**trpR (Trp operon repressor), Escherichia coli [P0A881]**

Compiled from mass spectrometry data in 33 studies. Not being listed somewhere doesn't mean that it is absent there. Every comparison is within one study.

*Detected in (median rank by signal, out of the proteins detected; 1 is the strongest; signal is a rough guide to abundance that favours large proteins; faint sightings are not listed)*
- cultured cells (Escherichia coli with Eggerthella lenta) | #700 of 1300 (1 study)
- cultured cells | #1100 of 2000 (30 studies, middle half 900 to 1300)
- cultured cells (Escherichia coli with Escherichia phage hildybeyeler) | #1200 of 2400 (1 study)
- biofilm | #1500 of 2500 (1 study)
- cultured cells (Escherichia coli with Escherichia virus T7) | #1600 of 2700 (1 study)

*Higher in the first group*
- engineered formatotrophic Escherichia coli K4 strains | evolved K4Me2 vs K4e parental strain | 2.8x (n=3)